**Proteins of rat liver after intravenous saline (1 to 511 of 4602)**

Livers were taken from rats given an intravenous saline infusion, the control for a study of intravenous paracetamol (acetaminophen). Paracetamol is mostly metabolized in the liver, and a small share is oxidized by cytochrome P450 enzymes to the reactive metabolite NAPQI, which is detoxified by glutathione. The study asked whether this oxidation also happens in blood vessels, and concluded that after intravenous dosing the metabolism likely took place in the vascular wall and not in the liver.

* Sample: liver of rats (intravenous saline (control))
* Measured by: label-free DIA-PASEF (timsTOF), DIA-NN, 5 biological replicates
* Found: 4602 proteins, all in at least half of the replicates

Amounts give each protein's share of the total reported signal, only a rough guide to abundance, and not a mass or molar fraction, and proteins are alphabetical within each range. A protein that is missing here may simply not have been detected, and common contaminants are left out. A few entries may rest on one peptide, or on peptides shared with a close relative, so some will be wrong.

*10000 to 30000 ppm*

| gene name | name |
| --- | --- |
| Atp5f1b | ATP synthase F(1) complex catalytic subunit beta, mitochondrial |
| Ca3 | Carbonic anhydrase 3 |
| Cat | Catalase |
| Cps1 | Carbamoyl-phosphate synthase [ammonia], mitochondrial |
| Gstm2 | Glutathione S-transferase Mu 2 |

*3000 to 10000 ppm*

| gene | protein |
| --- | --- |
| Acaa2 | 3-ketoacyl-CoA thiolase, mitochondrial |
| Acadl | Long-chain specific acyl-CoA dehydrogenase, mitochondrial |
| Acsl1 | Long-chain-fatty-acid--CoA ligase 1 |
| Akr1c9 | 3-alpha-hydroxysteroid dehydrogenase |
| Alb | Albumin |
| Aldh1l1 | Cytosolic 10-formyltetrahydrofolate dehydrogenase |
| Aldh2 | Aldehyde dehydrogenase, mitochondrial |
| Aldh4a1 | Delta-1-pyrroline-5-carboxylate dehydrogenase, mitochondrial |
| Aldh9a1 | 4-trimethylaminobutyraldehyde dehydrogenase |
| Aldob | Fructose-bisphosphate aldolase B |
| Ass1 | Argininosuccinate synthase |
| Atp5f1a | ATP synthase F(1) complex subunit alpha, mitochondrial |
| Baat | Bile acid-CoA:amino acid N-acyltransferase |
| Bhmt | Betaine--homocysteine S-methyltransferase 1 |
| Cyb5a | Cytochrome b5 |
| Cyp2c11 | Cytochrome P450 2C11 |
| Cyp2d26 | Cytochrome P450 2D26 |
| Echs1 | Enoyl-CoA hydratase, mitochondrial |
| Fabp1 | Fatty acid-binding protein, liver |
| Fbp1 | Fructose-1,6-bisphosphatase 1 |
| Ftcd | Formimidoyltransferase-cyclodeaminase |
| Glud1 | Glutamate dehydrogenase 1, mitochondrial |
| Glyatl1 |  |
| Gpd1 | Glycerol-3-phosphate dehydrogenase [NAD(+)], cytoplasmic |
| Gstm1 | Glutathione S-transferase Mu 1 |
| Gstz1 | Maleylacetoacetate isomerase |
| Hmgcs2 | Hydroxymethylglutaryl-CoA synthase, mitochondrial |
| Hsp90b1 | Endoplasmin |
| Hspe1 | 10 kDa heat shock protein, mitochondrial |
| Ldha | L-lactate dehydrogenase A chain |
| Mat1a | S-adenosylmethionine synthase isoform type-1 |
| Mgst1 | Microsomal glutathione S-transferase 1 |
| Otc | Ornithine transcarbamylase, mitochondrial |
| P4hb | Protein disulfide-isomerase |
| Pah | Phenylalanine-4-hydroxylase |
| Pc | Pyruvate carboxylase, mitochondrial |
| Pdia3 | Protein disulfide-isomerase A3 |
| Prdx4 | Peroxiredoxin-4 |
| Prdx5 | Peroxiredoxin-5, mitochondrial |
| Rida | 2-iminobutanoate/2-iminopropanoate deaminase |
| Rps23 | Small ribosomal subunit protein uS12 |
| Sod1 | Superoxide dismutase [Cu-Zn] |
| Sult1a1 | Sulfotransferase 1A1 |
| Tf | Serotransferrin |
| Tkt | Transketolase |
| Tst | Thiosulfate sulfurtransferase |

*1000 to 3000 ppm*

| gene | protein name |
| --- | --- |
| Abhd14b | Putative protein-lysine deacylase ABHD14B |
| Acadm | Medium-chain specific acyl-CoA dehydrogenase, mitochondrial |
| Acadvl | Very long-chain specific acyl-CoA dehydrogenase, mitochondrial |
| Aco2 | Aconitate hydratase, mitochondrial |
| Acot2 | Acyl-coenzyme A thioesterase 2, mitochondrial |
| Acox2 | Peroxisomal acyl-coenzyme A oxidase 2 |
| Adh1 | Alcohol dehydrogenase 1 |
| Adi1 | Acireductone dioxygenase |
| Adk | Adenosine kinase |
| Agxt2 | Alanine--glyoxylate aminotransferase 2, mitochondrial |
| Ahcy | Adenosylhomocysteinase |
| Ak2 | Adenylate kinase 2, mitochondrial |
| Akr1a1 | Aldo-keto reductase family 1 member A1 |
| Akr1c12 |  |
| Akr1d1 | Aldo-keto reductase family 1 member D1 |
| Akr7a3 | Aldo-keto reductase family 7 member A3 |
| Aldh3a2 | Aldehyde dehydrogenase family 3 member A2 |
| Aldh6a1 | Methylmalonate-semialdehyde/malonate-semialdehyde dehydrogenase [acylating], mitochondrial |
| Aldh7a1 | Alpha-aminoadipic semialdehyde dehydrogenase |
| Aldh8a1 |  |
| Amacr | Alpha-methylacyl-CoA racemase |
| Anxa6 | Annexin A6 |
| Apoe | Apolipoprotein E |
| Arg1 | Arginase-1 |
| Aspdh | Aspartate dehydrogenase domain-containing protein |
| Atp5f1e | ATP synthase F(1) complex subunit epsilon, mitochondrial |
| Atp5pb | ATP synthase peripheral stalk subunit b, mitochondrial |
| Atp5po | ATP synthase peripheral stalk subunit OSCP, mitochondrial |
| Bdh1 | D-beta-hydroxybutyrate dehydrogenase, mitochondrial |
| Blvrb |  |
| Bphl |  |
| Calr | Calreticulin |
| Canx | Calnexin |
| Ces1d | Carboxylesterase 1D |
| Chdh | Choline dehydrogenase, mitochondrial |
| Cisd1 | CDGSH iron-sulfur domain-containing protein 1 |
| Cmbl | Carboxymethylenebutenolidase homolog |
| Comt | Catechol O-methyltransferase |
| Cox5a | Cytochrome c oxidase subunit 5A, mitochondrial |
| Cs | Citrate synthase, mitochondrial |
| Cyc1 |  |
| Cyp2c7 | Cytochrome P450 2C7 |
| Cyp2d3 | Cytochrome P450 2D3 |
| Cyp2e1 | Cytochrome P450 2E1 |
| Dbi | Acyl-CoA-binding protein |
| Ddost | Dolichyl-diphosphooligosaccharide--protein glycosyltransferase 48 kDa subunit |
| Decr1 | 2,4-dienoyl-CoA reductase [(3E)-enoyl-CoA-producing], mitochondrial |
| Dmgdh | Dimethylglycine dehydrogenase, mitochondrial |
| Eci1 | Enoyl-CoA delta isomerase 1, mitochondrial |
| Eef2 | Elongation factor 2 |
| Ehhadh | Peroxisomal bifunctional enzyme |
| ENSRNOG00000047098 |  |
| Ephx1 | Epoxide hydrolase 1 |
| Esd | S-formylglutathione hydrolase |
| Etfa | Electron transfer flavoprotein subunit alpha, mitochondrial |
| Etfb | Electron transfer flavoprotein subunit beta |
| Etfdh | Electron transfer flavoprotein-ubiquinone oxidoreductase, mitochondrial |
| Fah | Fumarylacetoacetase |
| Fahd1 | Oxaloacetate tautomerase FAHD1, mitochondrial |
| Fasn | Fatty acid synthase |
| Fh | Fumarate hydratase, mitochondrial |
| Gbe1 |  |
| Glul | Glutamine synthetase |
| Got1 | Aspartate aminotransferase, cytoplasmic |
| Got2 | Aspartate aminotransferase, mitochondrial |
| Gpt | Alanine aminotransferase 1 |
| Gpx1 | Glutathione peroxidase 1 |
| Grhpr |  |
| Gsta4 | Glutathione S-transferase alpha-4 |
| Gstt3 |  |
| Haao | 3-hydroxyanthranilate 3,4-dioxygenase |
| Hadh | Hydroxyacyl-coenzyme A dehydrogenase, mitochondrial |
| Hao1 | 2-Hydroxyacid oxidase 1 |
| Hba-a2 |  |
| Hba1 | Hemoglobin subunit alpha-1/2 |
| Hbb | Hemoglobin subunit beta-1 |
| Hnrnpa2b1 | Heterogeneous nuclear ribonucleoproteins A2/B1 |
| Hoga1 |  |
| Hpd | 4-hydroxyphenylpyruvate dioxygenase |
| Hpx | Hemopexin |
| Hsd17b4 | Peroxisomal multifunctional enzyme type 2 |
| Hsp90aa1 | Heat shock protein HSP 90-alpha |
| Hsp90ab1 | Heat shock protein HSP 90-beta |
| Hspa5 | Endoplasmic reticulum chaperone BiP |
| Hspa9 | Stress-70 protein, mitochondrial |
| Hspd1 | 60 kDa heat shock protein, mitochondrial |
| Hyi |  |
| Idh1 | Isocitrate dehydrogenase [NADP] cytoplasmic |
| Ivd | Isovaleryl-CoA dehydrogenase, mitochondrial |
| Khk | Ketohexokinase |
| Kyat3 | Kynurenine--oxoglutarate transaminase 3 |
| Lap3 | Cytosol aminopeptidase |
| Maob | Amine oxidase [flavin-containing] B |
| Mdh1 | Malate dehydrogenase, cytoplasmic |
| Mdh2 | Malate dehydrogenase, mitochondrial |
| Mettl7b |  |
| Mpst | 3-mercaptopyruvate sulfurtransferase |
| Mttp | Microsomal triglyceride transfer protein large subunit |
| Ndufa4 |  |
| Nipsnap1 |  |
| Nit2 | Omega-amidase NIT2 |
| Oat | Ornithine aminotransferase, mitochondrial |
| Pdia4 | Protein disulfide-isomerase A4 |
| Pdia6 | Protein disulfide-isomerase A6 |
| Pebp1 | Phosphatidylethanolamine-binding protein 1 |
| Pecr | Peroxisomal trans-2-enoyl-CoA reductase |
| Pgm1 | Phosphoglucomutase-1 |
| Pgrmc1 | Membrane-associated progesterone receptor component 1 |
| Phyh | Phytanoyl-CoA dioxygenase, peroxisomal |
| Pklr | Pyruvate kinase PKLR |
| Pon1 | Serum paraoxonase/arylesterase 1 |
| Por | NADPH--cytochrome P450 reductase |
| Ppia | Peptidyl-prolyl cis-trans isomerase A |
| Prdx6 | Peroxiredoxin-6 |
| Prodh2 | Hydroxyproline dehydrogenase |
| Psma1 | Proteasome subunit alpha type-1 |
| Pygl | Glycogen phosphorylase, liver form |
| Qdpr | Dihydropteridine reductase |
| Qprt | Nicotinate-nucleotide pyrophosphorylase [carboxylating] |
| Rdh5 |  |
| RGD:1303003 |  |
| Rgn | Regucalcin |
| Rpl4 | Large ribosomal subunit protein uL4 |
| Rpn1 | Dolichyl-diphosphooligosaccharide--protein glycosyltransferase subunit 1 |
| Rps4x | Small ribosomal subunit protein eS4 |
| Sardh | Sarcosine dehydrogenase, mitochondrial |
| Scp2 | Sterol carrier protein 2 |
| Sdha | Succinate dehydrogenase [ubiquinone] flavoprotein subunit, mitochondrial |
| Selenbp1 | Methanethiol oxidase |
| Shmt2 |  |
| Slc25a10 | Mitochondrial dicarboxylate carrier |
| Slc25a3 | Solute carrier family 25 member 3 |
| Slc25a5 | ADP/ATP translocase 2 |
| Slc9a3r1 |  |
| Sord | Sorbitol dehydrogenase |
| St13 | Hsc70-interacting protein |
| Stard10 |  |
| Suclg1 | Succinate--CoA ligase [ADP/GDP-forming] subunit alpha, mitochondrial |
| Suox | Sulfite oxidase, mitochondrial |
| Taldo1 | Transaldolase |
| Tkfc | Triokinase/FMN cyclase |
| Tmed10 | Transmembrane emp24 domain-containing protein 10 |
| Trap1 | Heat shock protein 75 kDa, mitochondrial |
| Ttc36 | Tetratricopeptide repeat protein 36 |
| Tubb4b | Tubulin beta-4B chain |
| Ufc1 | Ubiquitin-fold modifier-conjugating enzyme 1 |
| Ugp2 |  |
| Upb1 | Beta-ureidopropionase |
| Uqcrc2 | Cytochrome b-c1 complex subunit 2, mitochondrial |
| Uqcrfs1 | Cytochrome b-c1 complex subunit Rieske, mitochondrial |
| Urad |  |
| Uroc1 |  |
| Vcp | Transitional endoplasmic reticulum ATPase |

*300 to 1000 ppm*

| symbol | protein name |
| --- | --- |
| - |  |
| A1m | Alpha-1-macroglobulin |
| Aars1 | Alanine--tRNA ligase, cytoplasmic |
| Aasdhppt | L-aminoadipate-semialdehyde dehydrogenase-phosphopantetheinyl transferase |
| Abat | 4-aminobutyrate aminotransferase, mitochondrial |
| Abcd3 | ATP-binding cassette sub-family D member 3 |
| Abhd11 |  |
| Acaca | Acetyl-CoA carboxylase 1 |
| Acad11 | Acyl-CoA dehydrogenase family member 11 |
| Acad8 |  |
| Acads | Short-chain specific acyl-CoA dehydrogenase, mitochondrial |
| Acadsb | Short/branched chain specific acyl-CoA dehydrogenase, mitochondrial |
| Acat1 | Acetyl-CoA acetyltransferase, mitochondrial |
| Acly | ATP-citrate synthase |
| Aco1 | Cytoplasmic aconitate hydratase |
| Acot12 | Acetyl-coenzyme A thioesterase |
| Acox1 | Peroxisomal acyl-coenzyme A oxidase 1 |
| Acox3 | Peroxisomal acyl-coenzyme A oxidase 3 |
| Acp1 | Low molecular weight phosphotyrosine protein phosphatase |
| Acsf2 | Medium-chain acyl-CoA ligase ACSF2, mitochondrial |
| Acsl5 | Long-chain-fatty-acid--CoA ligase 5 |
| Acsm1 |  |
| Actn4 | Alpha-actinin-4 |
| Actr3 | Actin-related protein 3 |
| Acy1a | Aminoacylase-1A |
| Adh5 | Alcohol dehydrogenase class-3 |
| Adhfe1 | Hydroxyacid-oxoacid transhydrogenase, mitochondrial |
| Adss |  |
| Agl |  |
| Agmat | Guanidino acid hydrolase, mitochondrial |
| Aifm1 | Apoptosis-inducing factor 1, mitochondrial |
| Ak4 | Adenylate kinase 4, mitochondrial |
| Akr7a2 | Aflatoxin B1 aldehyde reductase member 2 |
| Alad | Delta-aminolevulinic acid dehydratase |
| Aldh1b1 | Aldehyde dehydrogenase X, mitochondrial |
| Aldh1l2 |  |
| Alyref |  |
| Amdhd1 |  |
| Anp32b | Acidic leucine-rich nuclear phosphoprotein 32 family member B |
| Aox1 | Aldehyde oxidase 1 |
| Aox2 | Aldehyde oxidase 2 |
| Aox3 | Aldehyde oxidase 3 |
| Apmap | Adipocyte plasma membrane-associated protein |
| Apoa1 | Apolipoprotein A-I |
| Aprt | Adenine phosphoribosyltransferase |
| Asl | Argininosuccinate lyase |
| Atox1 | Copper transport protein ATOX1 |
| Atp1a1 | Sodium/potassium-transporting ATPase subunit alpha-1 |
| Atp5f1d | ATP synthase F(1) complex subunit delta, mitochondrial |
| Atp5me | ATP synthase F(0) complex subunit e, mitochondrial |
| Atp5mf | ATP synthase F(0) complex subunit f, mitochondrial |
| Auh | Methylglutaconyl-CoA hydratase, mitochondrial |
| Bbox1 | Gamma-butyrobetaine dioxygenase |
| Bckdha | 2-oxoisovalerate dehydrogenase subunit alpha, mitochondrial |
| Bhmt2 | S-methylmethionine--homocysteine S-methyltransferase BHMT2 |
| Bsg | Basigin |
| C3 | Complement C3 |
| Ca1 | Carbonic anhydrase 1 |
| Ca2 | Carbonic anhydrase 2 |
| Cap1 | Adenylyl cyclase-associated protein 1 |
| Cbs | Cystathionine beta-synthase |
| Cct4 | T-complex protein 1 subunit delta |
| Cct6a |  |
| Cct8 |  |
| Ces1f | Liver carboxylesterase 1F |
| Cltc | Clathrin heavy chain 1 |
| Cmpk1 | UMP-CMP kinase |
| Cnpy2 |  |
| Coq8a | Atypical kinase COQ8A, mitochondrial |
| Coq9 | Ubiquinone biosynthesis protein COQ9, mitochondrial |
| Cox4i1 | Cytochrome c oxidase subunit 4 isoform 1, mitochondrial |
| Cox6c2 | Cytochrome c oxidase subunit 6C-2 |
| Cox7a2 | Cytochrome c oxidase subunit 7A2, mitochondrial |
| Cpq | Carboxypeptidase Q |
| Crp | C-reactive protein |
| Crym | Ketimine reductase mu-crystallin |
| Csad | Cysteine sulfinic acid decarboxylase |
| Ctnna1 |  |
| Ctsa |  |
| Ctsb | Cathepsin B |
| Ctsc | Dipeptidyl peptidase 1 |
| Cyb5r3 | NADH-cytochrome b5 reductase 3 |
| Cyp2b3 | Cytochrome P450 2B3 |
| Cyp2c13 | Cytochrome P450 2C13, male-specific |
| Cyp2c23 | Cytochrome P450 2C23 |
| Cyp2c70 | Cytochrome P450 2C70 |
| Cyp3a18 | Cytochrome P450 3A18 |
| Cyp4f4 | Cytochrome P450 4F4 |
| Dbt |  |
| Dcxr | L-xylulose reductase |
| Ddah1 | N(G),N(G)-dimethylarginine dimethylaminohydrolase 1 |
| Ddc | Aromatic-L-amino-acid decarboxylase |
| Ddx3 |  |
| Decr2 | Peroxisomal 2,4-dienoyl-CoA reductase [(3E)-enoyl-CoA-producing] |
| Dhrs7l1 |  |
| Dld | Dihydrolipoyl dehydrogenase, mitochondrial |
| Dlst | Dihydrolipoyllysine-residue succinyltransferase component of 2-oxoglutarate dehydrogenase complex, mitochondrial |
| Dnajc3 | DnaJ homolog subfamily C member 3 |
| Dpys | Dihydropyrimidinase |
| Dpysl2 | Dihydropyrimidinase-related protein 2 |
| Dusp3 |  |
| Echdc2 |  |
| Echdc3 | Enoyl-CoA hydratase domain-containing protein 3, mitochondrial |
| Eci2 | Enoyl-CoA delta isomerase 2 |
| Eef1d | Elongation factor 1-delta |
| Eef1g | Elongation factor 1-gamma |
| Eif4a1 |  |
| Eprs |  |
| Erp44 |  |
| Ethe1 |  |
| Fabp7 | Fatty acid-binding protein, brain |
| Fahd2 |  |
| Farsa | Phenylalanine--tRNA ligase alpha subunit |
| Fdft1 | Squalene synthase |
| Fdps | Farnesyl pyrophosphate synthase |
| Fdx1 | Adrenodoxin, mitochondrial |
| Fetub | Fetuin-B |
| Fga | Fibrinogen alpha chain |
| Fgg | Fibrinogen gamma chain |
| Fkbp1a | Peptidyl-prolyl cis-trans isomerase FKBP1A |
| Fkbp2 |  |
| Fkbp4 | Peptidyl-prolyl cis-trans isomerase FKBP4 |
| Flnb |  |
| Fmo1 | Flavin-containing monooxygenase 1 |
| Fmo3 | Flavin-containing monooxygenase 3 |
| Fmo5 | Flavin-containing monooxygenase 5 |
| Gamt | Guanidinoacetate N-methyltransferase |
| Ganab |  |
| Gc | Vitamin D-binding protein |
| Gcat |  |
| Gcdh |  |
| Gchfr | GTP cyclohydrolase 1 feedback regulatory protein |
| Gclc | Glutamate--cysteine ligase catalytic subunit |
| Gda | Guanine deaminase |
| Gdi1 | Rab GDP dissociation inhibitor alpha |
| Gdi2 | Rab GDP dissociation inhibitor beta |
| Gk | Glycerol kinase |
| Gldc |  |
| Glo1 | Lactoylglutathione lyase |
| Gls2 | Glutaminase liver isoform, mitochondrial |
| Glyat | Glycine N-acyltransferase |
| Gpi | Glucose-6-phosphate isomerase |
| Gsta1 | Glutathione S-transferase alpha-1 |
| Gstk1 | Glutathione S-transferase kappa 1 |
| Gstm3l |  |
| Gstm7 | Glutathione S-transferase Mu 7 |
| Gsto1 | Glutathione S-transferase omega-1 |
| Gulo | L-gulonolactone oxidase |
| Hacl1 | 2-hydroxyacyl-CoA lyase 1 |
| Hadha | Trifunctional enzyme subunit alpha, mitochondrial |
| Hadhb | Trifunctional enzyme subunit beta, mitochondrial |
| Hal | Histidine ammonia-lyase |
| Hdhd3 |  |
| Hdlbp | Vigilin |
| Hgd |  |
| Hibadh | 3-hydroxyisobutyrate dehydrogenase, mitochondrial |
| Hint2 |  |
| Hmgcl | Hydroxymethylglutaryl-CoA lyase, mitochondrial |
| Hp | Haptoglobin |
| Hprt1 | Hypoxanthine-guanine phosphoribosyltransferase |
| Hsd11b1 | 11-beta-hydroxysteroid dehydrogenase 1 |
| Hsd17b10 | 3-hydroxyacyl-CoA dehydrogenase type-2 |
| Hsd17b13 | 17-beta-hydroxysteroid dehydrogenase 13 |
| Hsd17b2 | Estradiol 17-beta-dehydrogenase 2 |
| Hsd3b5 | NADPH-dependent 3-keto-steroid reductase Hsd3b5 |
| Hyou1 | Hypoxia up-regulated protein 1 |
| Iba57 |  |
| Idh2 | Isocitrate dehydrogenase [NADP], mitochondrial |
| Igtp |  |
| Immt | MICOS complex subunit Mic60 |
| Iqgap2 |  |
| Kars1 | Lysine--tRNA ligase |
| Krt18 | Keratin, type I cytoskeletal 18 |
| Krt8 | Keratin, type II cytoskeletal 8 |
| Kynu | Kynureninase |
| Lman1 | Protein ERGIC-53 |
| Lrrc59 | Leucine-rich repeat-containing protein 59 |
| Macrod1 | ADP-ribose glycohydrolase MACROD1 |
| Mccc2 | Methylcrotonoyl-CoA carboxylase beta chain, mitochondrial |
| Mcee |  |
| Mrps36 |  |
| Mtch2 |  |
| Mtco2 |  |
| Mthfd1 | C-1-tetrahydrofolate synthase, cytoplasmic |
| Mvp | Major vault protein |
| Nadk2 | NAD kinase 2, mitochondrial |
| Nans |  |
| Naxd | ATP-dependent (S)-NAD(P)H-hydrate dehydratase |
| Nceh1 | Neutral cholesterol ester hydrolase 1 |
| Ndrg2 | Protein NDRG2 |
| Ndufa2 |  |
| Ndufa6 |  |
| Ndufb1 | NADH dehydrogenase [ubiquinone] 1 beta subcomplex subunit 1 |
| Ndufc2 |  |
| Ndufs1 | NADH-ubiquinone oxidoreductase 75 kDa subunit, mitochondrial |
| Ndufs3 |  |
| Ndufv1 |  |
| Nit1 | Deaminated glutathione amidase |
| Nme2 | Nucleoside diphosphate kinase B |
| Nnt |  |
| Nqo1 | NAD(P)H dehydrogenase [quinone] 1 |
| Nsdhl | Sterol-4-alpha-carboxylate 3-dehydrogenase, decarboxylating |
| Ogdh | 2-oxoglutarate dehydrogenase complex component E1 |
| Oplah | 5-oxoprolinase |
| Papss2 |  |
| Park7 | Parkinson disease protein 7 homolog |
| Pbld | Phenazine biosynthesis-like domain-containing protein |
| Pcbd1 | Pterin-4-alpha-carbinolamine dehydratase |
| Pcca | Propionyl-CoA carboxylase alpha chain, mitochondrial |
| Pccb | Propionyl-CoA carboxylase beta chain, mitochondrial |
| Pck1 | Phosphoenolpyruvate carboxykinase, cytosolic [GTP] |
| Pdia5 | Protein disulfide-isomerase A5 |
| Pdlim1 | PDZ and LIM domain protein 1 |
| Pdlim5 | PDZ and LIM domain protein 5 |
| Pfn1 | Profilin-1 |
| Pgam1 | Phosphoglycerate mutase 1 |
| Pgd | 6-phosphogluconate dehydrogenase, decarboxylating |
| Pgk1 | Phosphoglycerate kinase 1 |
| Phb |  |
| Phb2 | Prohibitin-2 |
| Phyhd1 | Phytanoyl-CoA dioxygenase domain-containing protein 1 |
| Pitpna | Phosphatidylinositol transfer protein alpha isoform |
| Pnpo | Pyridoxine-5'-phosphate oxidase |
| Pon2 | Serum paraoxonase/arylesterase 2 |
| Pon3 | Serum paraoxonase/lactonase 3 |
| Ppa2 |  |
| Ppib | Peptidyl-prolyl cis-trans isomerase B |
| Prdx2 | Peroxiredoxin-2 |
| Prdx3 | Thioredoxin-dependent peroxide reductase, mitochondrial |
| Prkcsh |  |
| Psmb1 | Proteasome subunit beta type-1 |
| Psmb2 | Proteasome subunit beta type-2 |
| Psmd2 | 26S proteasome non-ATPase regulatory subunit 2 |
| Psmd4 |  |
| Psmd6 |  |
| Psme1 | Proteasome activator complex subunit 1 |
| Ptgr1 | Prostaglandin reductase 1 |
| Ptms | Parathymosin |
| Rab15 | Ras-related protein Rab-15 |
| Rack1 | Small ribosomal subunit protein RACK1 |
| Rbp1 | Retinol-binding protein 1 |
| Rbp4 | Retinol-binding protein 4 |
| RGD1309350 |  |
| Rhoa | Transforming protein RhoA |
| Rpl15 | Large ribosomal subunit protein eL15 |
| Rpl18 | Large ribosomal subunit protein eL18 |
| Rpl24 | Large ribosomal subunit protein eL24 |
| Rpl27 | Large ribosomal subunit protein eL27 |
| Rpl5 | Large ribosomal subunit protein uL18 |
| Rpl7 | Large ribosomal subunit protein uL30 |
| Rps16 | Small ribosomal subunit protein uS9 |
| Rps26 | Small ribosomal subunit protein eS26 |
| Rps27l | Small ribosomal subunit protein eS27-like |
| Rps29 | Small ribosomal subunit protein uS14 |
| Rps3a | Small ribosomal subunit protein eS1 |
| Rps5 | Small ribosomal subunit protein uS7 |
| Rps6 | Small ribosomal subunit protein eS6 |
| Rrbp1 |  |
| Rtcb | RNA-splicing ligase RtcB homolog |
| Sccpdh | Saccharopine dehydrogenase-like oxidoreductase |
| Sdhb | Succinate dehydrogenase [ubiquinone] iron-sulfur subunit, mitochondrial |
| Sec11a | Signal peptidase complex catalytic subunit SEC11A |
| Sec14l4 |  |
| Serpina1 | Alpha-1-antiproteinase |
| Sfxn1 | Sideroflexin-1 |
| Shmt1 |  |
| Shpk |  |
| Slc25a1 | Tricarboxylate transport protein, mitochondrial |
| Slc25a13 | Electrogenic aspartate/glutamate antiporter SLC25A13, mitochondrial |
| Slc25a27 |  |
| Slc27a2 | Long-chain fatty acid transport protein 2 |
| Slc27a5 | Long-chain fatty acid transport protein 5 |
| Slc2a2 | Solute carrier family 2, facilitated glucose transporter member 2 |
| Snd1 | Staphylococcal nuclease domain-containing protein 1 |
| Snx5 | Sorting nexin-5 |
| Sod2 | Superoxide dismutase [Mn], mitochondrial |
| Sqor |  |
| Ssr4 | Translocon-associated protein subunit delta |
| Stip1 | Stress-induced-phosphoprotein 1 |
| Sucla2 |  |
| Suclg2 |  |
| Sult1b1 | Sulfotransferase 1B1 |
| Synj2bp | Synaptojanin-2-binding protein |
| Tcp1 | T-complex protein 1 subunit alpha |
| Tecr | Very-long-chain enoyl-CoA reductase |
| Tln1 |  |
| Tmed5 | Transmembrane emp24 domain-containing protein 5 |
| Tpt1 | Translationally-controlled tumor protein |
| Tubb2a | Tubulin beta-2A chain |
| Tufm | Elongation factor Tu, mitochondrial |
| Txndc12 | Thioredoxin domain-containing protein 12 |
| Txnrd1 | Thioredoxin reductase 1, cytoplasmic |
| Ugdh | UDP-glucose 6-dehydrogenase |
| Ugt1a1 | UDP-glucuronosyltransferase 1A1 |
| Ugt2b35 |  |
| Ugt2b37 | UDP-glucuronosyltransferase 2B37 |
| Uqcrc1 | Cytochrome b-c1 complex subunit 1, mitochondrial |
| Uqcrh | Cytochrome b-c1 complex subunit 6, mitochondrial |
| Uqcrq | Cytochrome b-c1 complex subunit 8 |
| Uso1 | General vesicular transport factor p115 |
| Vapa | Vesicle-associated membrane protein-associated protein A |
| Vat1 | Synaptic vesicle membrane protein VAT-1 homolog |
| Vdac1 | Non-selective voltage-gated ion channel VDAC1 |
| Vdac2 | Non-selective voltage-gated ion channel VDAC2 |
| Vps29 | Vacuolar protein sorting-associated protein 29 |
| Xylb | Xylulose kinase |
| Ywhae | 14-3-3 protein epsilon |

Urea-cycle enzymes (carbamoyl-phosphate synthase 1, ornithine transcarbamylase, argininosuccinate synthase) and catalase rank high, as expected for hepatocytes. The drug-handling machinery that processes paracetamol is prominent: cytochrome P450 2C11 and 2D26, cytochrome b5, sulfotransferase 1A1, and several glutathione S-transferases including Mu 1, Mu 2 and the microsomal form. Serum proteins such as albumin and transferrin come partly from blood in the tissue.